# Osmotin-like protein OSM34 (OSM34), Arabidopsis thaliana

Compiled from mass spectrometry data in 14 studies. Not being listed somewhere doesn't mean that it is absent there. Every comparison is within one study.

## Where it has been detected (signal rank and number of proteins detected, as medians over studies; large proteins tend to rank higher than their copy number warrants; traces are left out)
root — no. 490 of 4800 (7 studies, 59 to 4600)
seedling (Arabidopsis thaliana with Actinacidiphila bryophytorum) — no. 1500 of 2400 (1 study)
seedling (Arabidopsis thaliana with Actinacidiphila cocklensis) — no. 1600 of 2400 (1 study)
whole plant — no. 2600 of 4600 (3 studies, 2000 to 3000)

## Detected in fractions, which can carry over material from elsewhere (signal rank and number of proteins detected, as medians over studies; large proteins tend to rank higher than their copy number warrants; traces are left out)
seedling-fungus co-culture, culture medium (Arabidopsis thaliana with Trichoderma harzianum) — no. 100 of 560 (1 study)

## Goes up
150 mM NaCl (24 h) vs control medium — roots of 21-day-old Arabidopsis thaliana Col-0 seedlings — 1.6× (n=3)
ctu2 mutant vs wild type — roots of 15-day-old Arabidopsis thaliana seedlings — 2.2× (n=6)
ctu2 mutant vs wild type — shoots of 15-day-old Arabidopsis thaliana seedlings — 1.7× (n=6)
carbon starvation vs control with carbon — Arabidopsis thaliana Col-0 plants — 4.7× (n=4)
carbon starvation vs control with carbon, in atg7 knockout — Arabidopsis thaliana plants — 2.3× (n=4)
nitrogen starvation vs control with nitrogen, in atg7 knockout — Arabidopsis thaliana plants — 1.7× (n=4)

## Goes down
pNHP1 line vs wild type — leaves of 28-day-old Arabidopsis thaliana plants — 1.7× (n=3)
G. diazotrophicus PAL5 volatiles (21 days) vs no volatiles — roots of Arabidopsis thaliana seedlings — 1.9× (n=3)
10 mM KNO3 vs 1 mM KNO3, in nlp7 mutant — roots of 11-day-old Arabidopsis thaliana seedlings — 4.9× (n=4)
10 mM KNO3 vs 1 mM KNO3, in anac mutant — roots of 11-day-old Arabidopsis thaliana seedlings — 3.7× (n=3)
lon1-1 mutant vs wild type Col-0 — 8-day-old dark-grown seedlings of Arabidopsis thaliana — 1.6× (n=3)